Bacilliredoxin SAOUHSC_01610 (SAOUHSC_01610), Staphylococcus aureus

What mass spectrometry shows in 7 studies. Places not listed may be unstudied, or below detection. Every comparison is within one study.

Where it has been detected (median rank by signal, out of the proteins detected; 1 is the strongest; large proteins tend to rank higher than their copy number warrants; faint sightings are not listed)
• cultured cells — rank 650 of 1500 (7 studies, 330 to 880)

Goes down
• A549 cell infection environment vs TSB medium — ciprofloxacin-resistant Staphylococcus aureus (strain NCTC 8325 background) — 2.8-fold (n=3)
• A549 cell infection environment vs TSB medium — ciprofloxacin-sensitive Staphylococcus aureus (strain NCTC 8325 background) — 4.1-fold (n=3)

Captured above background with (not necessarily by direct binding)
• ABP2 probe (2 uM) vs DMSO — activity-based probe pull-downs from Staphylococcus aureus cells — 2.2-fold (n=3)
• ABP2 probe (5 uM) vs DMSO — activity-based probe pull-downs from Staphylococcus aureus cells — 2.5-fold (n=3)